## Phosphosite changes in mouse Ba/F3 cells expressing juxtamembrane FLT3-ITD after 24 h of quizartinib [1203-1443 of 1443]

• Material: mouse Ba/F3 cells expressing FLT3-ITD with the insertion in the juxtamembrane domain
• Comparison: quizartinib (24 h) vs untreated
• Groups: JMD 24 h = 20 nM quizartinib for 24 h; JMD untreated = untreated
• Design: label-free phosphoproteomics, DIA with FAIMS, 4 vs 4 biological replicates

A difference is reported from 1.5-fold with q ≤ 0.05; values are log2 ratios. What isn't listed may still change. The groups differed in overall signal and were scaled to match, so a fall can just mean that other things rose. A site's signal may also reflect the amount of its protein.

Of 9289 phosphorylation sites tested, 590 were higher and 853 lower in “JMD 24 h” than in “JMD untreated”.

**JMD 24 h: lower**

| Gene | Site | Accession | Name | Log2 ratio | Replicates agreeing |
| --- | --- | --- | --- | --- | --- |
| Atf7 | T53 | Q8R0S1 | Cyclic AMP-dependent transcription factor ATF-7 | -1.0 | 4/4 |
| Map1s | T659 | Q8C052 | Microtubule-associated protein 1S | -1.0 | 3/3 |
| Vmp1 | S23 | Q99KU0 | Vacuole membrane protein 1 | -1.0 | 2/2 |
| Wdr3 | S249 | Q8BHB4 | WD repeat-containing protein 3 | -1.0 | 4/4 |
| Ccdc88c | S227 | Q6VGS5 | Protein Daple | -1.0 | 3/3 |
| Spag9 | S329 | Q58A65 | C-Jun-amino-terminal kinase-interacting protein 4 | -1.0 | 4/4 |
| Zc3h8 | S67 | Q9JJ48 | Zinc finger CCCH domain-containing protein 8 | -1.0 | 2/2 |
| Ogfr | S403 | Q99PG2 | Opioid growth factor receptor | -1.0 | 4/4 |
| Myo9b | S1325 | Q9QY06 | Unconventional myosin-IXb | -1.0 | 2/2 |
| Myh9 | S1714 | Q8VDD5 | Myosin-9 | -1.0 | 3/3 |
| Incenp | S147 | Q9WU62 | Inner centromere protein | -1.0 | 3/3 |
| Tpr | S2111 | F6ZDS4 | Nucleoprotein TPR | -1.0 | 2/2 |
| Naa30 | S39 | Q8CES0 | N-alpha-acetyltransferase 30 | -1.0 | 3/3 |
| Nucks1 | S181 | Q80XU3 | Nuclear ubiquitous casein and cyclin-dependent kinase substrate 1 | -1.0 | 4/4 |
| Pds5b | S1176 | Q4VA53 | Sister chromatid cohesion protein PDS5 homolog B | -1.0 | 4/4 |
| Hnrnpc | S229 | Q9Z204 | Heterogeneous nuclear ribonucleoproteins C1/C2 | -1.0 | 4/4 |
| Dennd4a | S1117 | E9Q8V6 | DENN domain containing 4A | -1.0 | 3/3 |
| Brwd1 | S1682 | Q921C3 | Bromodomain and WD repeat-containing protein 1 | -1.0 | 3/3 |
| Cenpf | S812 | E9Q3P4 | Centromere protein F | -1.0 | 3/3 |
| Map7d1 | S552 | A2AJI0 | MAP7 domain-containing protein 1 | -1.0 | 4/4 |
| Rsrc2 | S45 | A2RTL5 | Arginine/serine-rich coiled-coil protein 2 | -1.0 | 4/4 |
| Ppp6r3 | S550 | Q922D4 | Serine/threonine-protein phosphatase 6 regulatory subunit 3 | -1.0 | 4/4 |
| Osbpl11 | T27 | Q8CI95 | Oxysterol-binding protein-related protein 11 | -1.0 | 4/4 |
| Arhgap21 | S918 | Q6DFV3 | Rho GTPase-activating protein 21 | -1.0 | 4/4 |
| Znf638 | S128 | Q61464 | Zinc finger protein 638 | -1.0 | 4/4 |
| Septin7 | S333 | O55131 | Septin-7 | -1.0 | 4/4 |
| Nucks1 | T179 | Q80XU3 | Nuclear ubiquitous casein and cyclin-dependent kinase substrate 1 | -1.0 | 3/3 |
| Ddx24 | S170 | Q9ESV0 | ATP-dependent RNA helicase DDX24 | -1.0 | 2/2 |
| Mki67 | T3021 | E9PVX6 | Proliferation marker protein Ki-67 | -1.0 | 4/4 |
| Rai1 | T1062 | Q61818 | Retinoic acid-induced protein 1 | -1.0 | 2/2 |
| Champ1 | S617 | Q8K327 | Chromosome alignment-maintaining phosphoprotein 1 | -1.0 | 4/4 |
| Zbed4 | S389 | Q80WQ9 | Zinc finger BED domain-containing protein 4 | -1.0 | 4/4 |
| Pcm1 | S1855 | Q9R0L6 | Pericentriolar material 1 protein | -1.0 | 4/4 |
| Lpxn | S54 | Q99N69 | Leupaxin | -1.0 | 3/3 |
| Xrn1 | S1382 | P97789 | 5'-3' exoribonuclease 1 | -1.0 | 3/3 |
| Flna | S2327 | Q8BTM8 | Filamin-A | -1.0 | 4/4 |
| Gtf2e2 | S31 | Q9D902 | General transcription factor IIE subunit 2 | -1.0 | 3/3 |
| Nup50 | S234 | Q9JIH2 | Nuclear pore complex protein Nup50 | -1.0 | 4/4 |
| Tent4a | S552 | Q6PB75 | Terminal nucleotidyltransferase 4A | -1.0 | 4/4 |
| Otud4 | S1000 | B2RRE7 | OTU domain-containing protein 4 | -1.0 | 3/3 |
| Jun | S63 | P05627 | Transcription factor Jun | -0.9 | 4/4 |
| Bcas3 | S570 | Q8CCN5 | BCAS3 microtubule associated cell migration factor | -0.9 | 4/4 |
| Nfatc2 | S136 | Q60591 | Nuclear factor of activated T-cells, cytoplasmic 2 | -0.9 | 4/4 |
| Orc1 | S276 | Q9Z1N2 | Origin recognition complex subunit 1 | -0.9 | 4/4 |
| Rpusd2 | T490 | Q149F1 | Pseudouridylate synthase RPUSD2 | -0.9 | 3/3 |
| Atxn2 | S741 | O70305 | Ataxin-2 | -0.9 | 4/4 |
| Ndrg1 | S330 | Q62433 | Protein NDRG1 | -0.9 | 4/4 |
| Add3 | S6 | Q9QYB5 | Gamma-adducin | -0.9 | 2/2 |
| Slc7a11 | S26 | Q9WTR6 | Cystine/glutamate transporter | -0.9 | 4/4 |
| Ubr5 | S1543 | Q80TP3 | E3 ubiquitin-protein ligase UBR5 | -0.9 | 4/4 |
| Trerf1 | T773 | Q8BXJ2 | Transcriptional-regulating factor 1 | -0.9 | 4/4 |
| Rab8a | S181 | P55258 | Ras-related protein Rab-8A | -0.9 | 2/2 |
| Acin1 | S710 | Q9JIX8 | Apoptotic chromatin condensation inducer in the nucleus | -0.9 | 4/4 |
| Rps6ka4 | S347 | Q9Z2B9 | Ribosomal protein S6 kinase alpha-4 | -0.9 | 4/4 |
| Sh3pxd2a | S1008 | O89032 | SH3 and PX domain-containing protein 2A | -0.9 | 4/4 |
| Trappc12 | S338 | Q8K2L8 | Trafficking protein particle complex subunit 12 | -0.9 | 4/4 |
| Sqstm1 | T272 | Q64337 | Sequestosome-1 | -0.9 | 4/4 |
| Klhdc4 | S62 | Q921I2 | Kelch domain-containing protein 4 | -0.9 | 2/2 |
| Pcm1 | S110 | Q9R0L6 | Pericentriolar material 1 protein | -0.9 | 2/2 |
| Nup35 | S73 | Q8R4R6 | Nucleoporin NUP35 | -0.9 | 4/4 |
| Incenp | T452 | Q9WU62 | Inner centromere protein | -0.9 | 3/3 |
| Ythdf2 | S2 | Q91YT7 | YTH domain-containing family protein 2 | -0.9 | 3/3 |
| Dsn1 | S75 | Q9CYC5 | Kinetochore-associated protein DSN1 homolog | -0.9 | 4/4 |
| Znf507 | S376 | Q6ZPY5 | Zinc finger protein 507 | -0.9 | 4/4 |
| Nsd2 | S437 | Q8BVE8 | Histone-lysine N-methyltransferase NSD2 | -0.9 | 3/3 |
| Akirin1 | S22 | Q99LF1 | Akirin-1 | -0.9 | 3/3 |
| Flna | S1084 | Q8BTM8 | Filamin-A | -0.9 | 4/4 |
| Top2a | T1350 | Q01320 | DNA topoisomerase 2-alpha | -0.9 | 4/4 |
| Trim25 | S404 | Q61510 | E3 ubiquitin/ISG15 ligase TRIM25 | -0.9 | 4/4 |
| Usp20 | S374 | Q8C6M1 | Ubiquitin carboxyl-terminal hydrolase 20 | -0.9 | 4/4 |
| Prrc2c | S755 | Q3TLH4 | Protein PRRC2C | -0.9 | 4/4 |
| Phrf1 | S13 | A6H619 | PHD and RING finger domain-containing protein 1 | -0.9 | 4/4 |
| Ubr4 | S208 | A2AN08 | E3 ubiquitin-protein ligase UBR4 | -0.9 | 4/4 |
| Rsbn1 | S80 | Q80T69 | Lysine-specific demethylase 9 | -0.9 | 4/4 |
| Prr11 | S315 | Q8BHE0 | Proline-rich protein 11 | -0.9 | 4/4 |
| Fbxo42 | S552 | Q6PDJ6 | F-box only protein 42 | -0.9 | 3/3 |
| Fbxo42 | T539 | Q6PDJ6 | F-box only protein 42 | -0.9 | 3/3 |
| Wee1 | S150 | P47810 | Wee1-like protein kinase | -0.9 | 3/3 |
| Rsl1d1 | S408 | Q8BVY0 | Ribosomal L1 domain-containing protein 1 | -0.9 | 3/3 |
| Ppp1r12a | S299 | Q9DBR7 | Protein phosphatase 1 regulatory subunit 12A | -0.9 | 4/4 |
| Mcm9 | S885 | Q2KHI9 | DNA helicase MCM9 | -0.9 | 4/4 |
| Palm | S122 | Q9Z0P4 | Paralemmin-1 | -0.9 | 4/4 |
| Nom1 | S256 | Q3UFM5 | Nucleolar MIF4G domain-containing protein 1 | -0.9 | 3/3 |
| Ticrr | S1778 | Q8BQ33 | Treslin | -0.9 | 2/2 |
| Pcm1 | S2024 | Q9R0L6 | Pericentriolar material 1 protein | -0.9 | 4/4 |
| L3mbtl3 | T609 | Q8BLB7 | Lethal(3)malignant brain tumor-like protein 3 | -0.9 | 2/2 |
| Rb1 | S243 | P13405 | Retinoblastoma-associated protein | -0.9 | 4/4 |
| Mki67 | S517 | E9PVX6 | Proliferation marker protein Ki-67 | -0.9 | 4/4 |
| Iqgap2 | S16 | Q3UQ44 | Ras GTPase-activating-like protein IQGAP2 | -0.9 | 4/4 |
| Ccdc93 | S305 | Q7TQK5 | Coiled-coil domain-containing protein 93 | -0.9 | 4/4 |
| Clasp2 | S14 | Q8BRT1 | CLIP-associating protein 2 | -0.9 | 4/4 |
| Baz1a | S1412 | O88379 | Bromodomain adjacent to zinc finger domain protein 1A | -0.9 | 4/4 |
| Rreb1 | S175 | Q3UH06 | Ras-responsive element-binding protein 1 | -0.9 | 4/4 |
| Ldlrap1 | S198 | Q8C142 | Low density lipoprotein receptor adapter protein 1 | -0.9 | 4/4 |
| Kansl3 | S540 | A2RSY1 | KAT8 regulatory NSL complex subunit 3 | -0.9 | 4/4 |
| Itgb1bp1 | S14 | O35671 | Integrin beta-1-binding protein 1 | -0.9 | 4/4 |
| Akirin2 | S21 | B1AXD8 | Akirin-2 | -0.9 | 4/4 |
| Kmt2b | S2346 | O08550 | Histone-lysine N-methyltransferase 2B | -0.9 | 4/4 |
| Zbed4 | S53 | Q80WQ9 | Zinc finger BED domain-containing protein 4 | -0.9 | 4/4 |
| Wiz | S1029 | O88286 | Protein Wiz | -0.9 | 4/4 |
| Tpd52l2 | S209 | Q9CYZ2 | Tumor protein D54 | -0.9 | 3/3 |
| Npat | S1249 | Q8BMA5 | Protein NPAT | -0.9 | 4/4 |
| Eif4a3 | S12 | Q91VC3 | Eukaryotic initiation factor 4A-III | -0.9 | 4/4 |
| Irf2bp2 | S71 | E9Q1P8 | Interferon regulatory factor 2-binding protein 2 | -0.9 | 4/4 |
| Akap1 | S103 | O08715 | A-kinase anchor protein 1, mitochondrial | -0.9 | 4/4 |
| Alkbh1 | S378 | P0CB42 | Nucleic acid dioxygenase ALKBH1 | -0.9 | 4/4 |
| Mta3 | S516 | Q924K8 | Metastasis-associated protein MTA3 | -0.9 | 4/4 |
| Plekhg3 | S550 | Q4VAC9 | Pleckstrin homology domain-containing family G member 3 | -0.9 | 4/4 |
| Unk | S378 | Q8BL48 | RING finger protein unkempt homolog | -0.9 | 4/4 |
| Synrg | S1067 | Q5SV85 | Synergin gamma | -0.9 | 4/4 |
| Slc4a7 | S89 | Q8BTY2 | Sodium bicarbonate cotransporter 3 | -0.8 | 4/4 |
| Lima1 | S371 | Q9ERG0 | LIM domain and actin-binding protein 1 | -0.8 | 3/3 |
| Ubap2l | S491 | Q80X50 | Ubiquitin-associated protein 2-like | -0.8 | 4/4 |
| Rps6ka4 | S343 | Q9Z2B9 | Ribosomal protein S6 kinase alpha-4 | -0.8 | 4/4 |
| Atxn7l3b | S92 | Q3UD01 | Ataxin-7-like protein 3B | -0.8 | 4/4 |
| Brwd1 | T2151 and/or S2153 | Q921C3 | Bromodomain and WD repeat-containing protein 1 | -0.8 | 3/3 |
| Mtbp | S633 | Q8BJS8 | Mdm2-binding protein | -0.8 | 4/4 |
| Fchsd2 | S644 | Q3USJ8 | F-BAR and double SH3 domains protein 2 | -0.8 | 4/4 |
| Aarsd1 | S88 | Q3THG9 | Alanyl-tRNA editing protein Aarsd1 | -0.8 | 4/4 |
| Map4 | S475 | P27546 | Microtubule-associated protein 4 | -0.8 | 3/3 |
| G3bp1 | T268 | P97855 | Ras GTPase-activating protein-binding protein 1 | -0.8 | 4/4 |
| Map3k1 | S915 | P53349 | Mitogen-activated protein kinase kinase kinase 1 | -0.8 | 3/3 |
| Mthfd1 | S549 | Q922D8 | C-1-tetrahydrofolate synthase, cytoplasmic | -0.8 | 4/4 |
| Mcm3ap | S531 | Q9WUU9 | Germinal-center associated nuclear protein | -0.8 | 4/4 |
| Aebp2 | S24 | Q9Z248 | Zinc finger protein AEBP2 | -0.8 | 4/4 |
| Znf106 | S431 | O88466 | Zinc finger protein 106 | -0.8 | 3/3 |
| Rcsd1 | S68 | Q3UZA1 | CapZ-interacting protein | -0.8 | 4/4 |
| Kif22 | S407 | Q3V300 | Kinesin-like protein KIF22 | -0.8 | 4/4 |
| Cmtr1 | S27 | Q9DBC3 | Cap-specific mRNA (nucleoside-2'-O-)-methyltransferase 1 | -0.8 | 4/4 |
| Plec | S1443 | Q9QXS1 | Plectin | -0.8 | 2/2 |
| Polh | S659 | Q9JJN0 | DNA polymerase eta | -0.8 | 4/4 |
| Ncoa3 | S847 | O09000 | Nuclear receptor coactivator 3 | -0.8 | 4/4 |
| Cep170b | S965 | Q80U49 | Centrosomal protein of 170 kDa protein B | -0.8 | 4/4 |
| Chd8 | S1999 | Q09XV5 | Chromodomain-helicase-DNA-binding protein 8 | -0.8 | 4/4 |
| Ctdspl2 | S134 | Q8BG15 | CTD small phosphatase-like protein 2 | -0.8 | 4/4 |
| Sh3pxd2a | S420 | O89032 | SH3 and PX domain-containing protein 2A | -0.8 | 4/4 |
| Ptpn12 | S396 | P35831 | Tyrosine-protein phosphatase non-receptor type 12 | -0.8 | 3/3 |
| Yeats2 | S446 | Q3TUF7 | YEATS domain-containing protein 2 | -0.8 | 4/4 |
| Prkd2 | S211 | Q8BZ03 | Serine/threonine-protein kinase D2 | -0.8 | 4/4 |
| Mcm4 | T7 | P49717 | DNA replication licensing factor MCM4 | -0.8 | 4/4 |
| Dennd1b | S633 | Q3U1T9 | DENN domain-containing protein 1B | -0.8 | 4/4 |
| Anln | S637 | Q8K298 | Anillin | -0.8 | 4/4 |
| Mis18bp1 | S478 | Q80WQ8 | Mis18-binding protein 1 | -0.8 | 3/3 |
| Znf148 | T670 | Q61624 | Zinc finger protein 148 | -0.8 | 4/4 |
| Rfc1 | S155 | P35601 | Replication factor C subunit 1 | -0.8 | 3/3 |
| Casp8ap2 | S485 | Q9WUF3 | CASP8-associated protein 2 | -0.8 | 4/4 |
| Ppp1r18 | S208 | Q8BQ30 | Phostensin | -0.8 | 4/4 |
| Zeb1 | T868 | Q64318 | Zinc finger E-box-binding homeobox 1 | -0.8 | 3/3 |
| Nfatc2 | S328 | Q60591 | Nuclear factor of activated T-cells, cytoplasmic 2 | -0.8 | 3/3 |
| Arl6ip6 | S80 | Q8BH07 | ADP-ribosylation factor-like protein 6-interacting protein 6 | -0.8 | 4/4 |
| Serbp1 | S234 | Q9CY58 | SERPINE1 mRNA-binding protein 1 | -0.8 | 4/4 |
| Nrip1 | S808 | Q8CBD1 | Nuclear receptor-interacting protein 1 | -0.8 | 4/4 |
| Vcpip1 | S756 | Q8CDG3 | Deubiquitinating protein VCPIP1 | -0.8 | 4/4 |
| Srrm2 | S2660 | Q8BTI8 | Serine/arginine repetitive matrix protein 2 | -0.8 | 3/3 |
| Nup98 | S653 | Q6PFD9 | Nuclear pore complex protein Nup98-Nup96 | -0.8 | 4/4 |
| Mrtfb | S209 | P59759 | Myocardin-related transcription factor B | -0.8 | 4/4 |
| Ticrr | S1064 | Q8BQ33 | Treslin | -0.8 | 3/3 |
| Cep76 | S83 | Q0VEJ0 | Centrosomal protein of 76 kDa | -0.8 | 2/2 |
| Nup98 | T670 | Q6PFD9 | Nuclear pore complex protein Nup98-Nup96 | -0.8 | 4/4 |
| Prrc2c | S853 | Q3TLH4 | Protein PRRC2C | -0.8 | 4/4 |
| Mki67 | S1587 | E9PVX6 | Proliferation marker protein Ki-67 | -0.8 | 4/4 |
| Nop56 | S521 | Q9D6Z1 | Nucleolar protein 56 | -0.8 | 3/3 |
| Rnf10 | S41 | Q3UIW5 | E3 ubiquitin-protein ligase RNF10 | -0.8 | 4/4 |
| Irf3 | S123 | P70671 | Interferon regulatory factor 3 | -0.8 | 4/4 |
| Bod1l | S2968 | E9Q6J5 | Biorientation of chromosomes in cell division protein 1-like 1 | -0.8 | 4/4 |
| Dsn1 | S331 | Q9CYC5 | Kinetochore-associated protein DSN1 homolog | -0.8 | 4/4 |
| Svil | S1077 | Q8K4L3 | Supervillin | -0.8 | 4/4 |
| Map7d1 | S548 | A2AJI0 | MAP7 domain-containing protein 1 | -0.8 | 4/4 |
| Znf106 | S1339 | O88466 | Zinc finger protein 106 | -0.8 | 4/4 |
| Foxk2 | S364 | Q3UCQ1 | Forkhead box protein K2 | -0.8 | 4/4 |
| Znf638 | S1569 | Q61464 | Zinc finger protein 638 | -0.8 | 4/4 |
| Rgs3 | S589 | Q9DC04 | Regulator of G-protein signaling 3 | -0.8 | 3/3 |
| Nelfa | T277 | Q8BG30 | Negative elongation factor A | -0.8 | 4/4 |
| Map4 | S667 | P27546 | Microtubule-associated protein 4 | -0.7 | 3/3 |
| Sema6b | S796 | O54951 | Semaphorin-6B | -0.7 | 4/4 |
| Ap3d1 | S755 | O54774 | AP-3 complex subunit delta-1 | -0.7 | 3/3 |
| Copb2 | S860 | O55029 | Coatomer subunit beta' | -0.7 | 4/4 |
| Mplkip | S132 | Q9D011 | M-phase-specific PLK1-interacting protein | -0.7 | 4/4 |
| Stat5b | S128 | P42232 | Signal transducer and activator of transcription 5B | -0.7 | 3/3 |
| Taf1d | S39 | Q9D4V4 | TATA box-binding protein-associated factor RNA polymerase I subunit D | -0.7 | 4/4 |
| Scyl3 | S616 | Q9DBQ7 | Protein-associating with the carboxyl-terminal domain of ezrin | -0.7 | 3/3 |
| Git1 | S601 | Q68FF6 | ARF GTPase-activating protein GIT1 | -0.7 | 4/4 |
| Scaf11 | S704 | E9PZM7 | SR-related CTD-associated factor 11 | -0.7 | 4/4 |
| Mta1 | S386 | Q8K4B0 | Metastasis-associated protein MTA1 | -0.7 | 4/4 |
| Nfx1 | S49 | B1AY10 | Transcriptional repressor NF-X1 | -0.7 | 4/4 |
| Rrp8 | S172 | Q9DB85 | Ribosomal RNA-processing protein 8 | -0.7 | 4/4 |
| Plekhg3 | S76 | Q4VAC9 | Pleckstrin homology domain-containing family G member 3 | -0.7 | 4/4 |
| Cbfa2t3 | S297 | O54972 | Protein CBFA2T3 | -0.7 | 4/4 |
| Esco1 | S33 | Q69Z69 | N-acetyltransferase ESCO1 | -0.7 | 4/4 |
| Ddx24 | T856 | Q9ESV0 | ATP-dependent RNA helicase DDX24 | -0.7 | 4/4 |
| Fosl2 | S200 | P47930 | Fos-related antigen 2 | -0.7 | 4/4 |
| Map4 | T658 | P27546 | Microtubule-associated protein 4 | -0.7 | 4/4 |
| Znf106 | S1296 | O88466 | Zinc finger protein 106 | -0.7 | 4/4 |
| Dclre1a | S578 | Q9JIC3 | DNA cross-link repair 1A protein | -0.7 | 4/4 |
| Q8C3W1 | S278 | Q8C3W1 | Uncharacterized protein C1orf198 homolog | -0.7 | 3/3 |
| Mki67 | T1952 and/or S1955 | E9PVX6 | Proliferation marker protein Ki-67 | -0.7 | 3/3 |
| Rb1cc1 | S646 | Q9ESK9 | RB1-inducible coiled-coil protein 1 | -0.7 | 4/4 |
| Pja1 | S137 | O55176 | E3 ubiquitin-protein ligase Praja-1 | -0.7 | 3/3 |
| Fra10ac1 | S243 | Q8BP78 | Protein FRA10AC1 homolog | -0.7 | 4/4 |
| Nav1 | S759 | Q8CH77 | Neuron navigator 1 | -0.7 | 3/3 |
| Spag9 | S332 | Q58A65 | C-Jun-amino-terminal kinase-interacting protein 4 | -0.7 | 4/4 |
| Lmnb1 | S24 | P14733 | Lamin-B1 | -0.7 | 4/4 |
| Rasal3 | S256 | Q8C2K5 | RAS protein activator like-3 | -0.7 | 4/4 |
| Map7d1 | S544 | A2AJI0 | MAP7 domain-containing protein 1 | -0.7 | 4/4 |
| Pan2 | S1188 | Q8BGF7 | PAN2-PAN3 deadenylation complex catalytic subunit Pan2 | -0.7 | 4/4 |
| Pstpip1 | S312 | P97814 | Proline-serine-threonine phosphatase-interacting protein 1 | -0.7 | 4/4 |
| Apobr | S484 | Q8VBT6 | Apolipoprotein B receptor | -0.7 | 4/4 |
| Kdm3a | S325 | Q6PCM1 | Lysine-specific demethylase 3A | -0.7 | 4/4 |
| Slc20a2 | S268 | Q80UP8 | Sodium-dependent phosphate transporter 2 | -0.7 | 2/2 |
| Znf318 | S557 | Q99PP2 | Zinc finger protein 318 | -0.7 | 4/4 |
| Brd7 | S279 | O88665 | Bromodomain-containing protein 7 | -0.7 | 4/4 |
| Ppp4r2 | S226 | Q0VGB7 | Serine/threonine-protein phosphatase 4 regulatory subunit 2 | -0.7 | 4/4 |
| Tmem185b/Tmem185a | S333 | Q8R3R5 | Transmembrane protein 185B | -0.7 | 4/4 |
| Cd69 | S26 | P37217 | Early activation antigen CD69 | -0.7 | 4/4 |
| Faf1 | S581 | P54731 | FAS-associated factor 1 | -0.7 | 4/4 |
| Dnm1l | S616 | Q8K1M6 | Dynamin-1-like protein | -0.7 | 4/4 |
| Sirt2 | S368 | Q8VDQ8 | NAD-dependent protein deacetylase sirtuin-2 | -0.7 | 4/4 |
| Dgcr8 | S377 | Q9EQM6 | Microprocessor complex subunit DGCR8 | -0.7 | 4/4 |
| Atg2b | S240 | Q80XK6 | Autophagy-related protein 2 homolog B | -0.7 | 4/4 |
| Cic | S1080 | Q924A2 | Protein capicua homolog | -0.7 | 4/4 |
| Rrp1 | S438 | P56183 | Ribosomal RNA processing protein 1 homolog A | -0.6 | 4/4 |
| Map3k1 | S142 | P53349 | Mitogen-activated protein kinase kinase kinase 1 | -0.6 | 4/4 |
| Eif4b | S219 | Q8BGD9 | Eukaryotic translation initiation factor 4B | -0.6 | 4/4 |
| Pstpip1 | S298 | P97814 | Proline-serine-threonine phosphatase-interacting protein 1 | -0.6 | 4/4 |
| Heatr6 | S23 | Q6P1G0 | HEAT repeat-containing protein 6 | -0.6 | 4/4 |
| Prrc2a | S1217 | Q7TSC1 | Protein PRRC2A | -0.6 | 4/4 |
| Ppp6r2 | S670 | Q8R3Q2 | Serine/threonine-protein phosphatase 6 regulatory subunit 2 | -0.6 | 4/4 |
| Incenp | S218 | Q9WU62 | Inner centromere protein | -0.6 | 4/4 |
| Tbcb | S110 | Q9D1E6 | Tubulin-folding cofactor B | -0.6 | 4/4 |
| Phldb1 | S522 | Q6PDH0 | Pleckstrin homology-like domain family B member 1 | -0.6 | 4/4 |
| Tsc2 | S1132 | Q61037 | Tuberin | -0.6 | 4/4 |
| Trpv2 | S47 | Q9WTR1 | Transient receptor potential cation channel subfamily V member 2 | -0.6 | 4/4 |
| Dmxl2 | S1856 | Q8BPN8 | DmX-like protein 2 | -0.6 | 3/3 |
| Psmd2 | S361 | Q8VDM4 | 26S proteasome non-ATPase regulatory subunit 2 | -0.6 | 4/4 |
| Prpf40a | T369 | Q9R1C7 | Pre-mRNA-processing factor 40 homolog A | -0.6 | 4/4 |
| Adat1 | S191 | Q9JHI2 | tRNA-specific adenosine deaminase 1 | -0.6 | 4/4 |
| Wdr33 | S7 | Q8K4P0 | pre-mRNA 3' end processing protein WDR33 | -0.6 | 4/4 |
| Itsn1 | S335 | Q9Z0R4 | Intersectin-1 | -0.6 | 3/3 |
| Spn | T378 | P15702 | Leukosialin | -0.6 | 4/4 |
| Naf1 | S308 | Q3UMQ8 | H/ACA ribonucleoprotein complex non-core subunit NAF1 | -0.6 | 4/4 |
| Atrx | S1512 | Q61687 | Transcriptional regulator ATRX | -0.6 | 4/4 |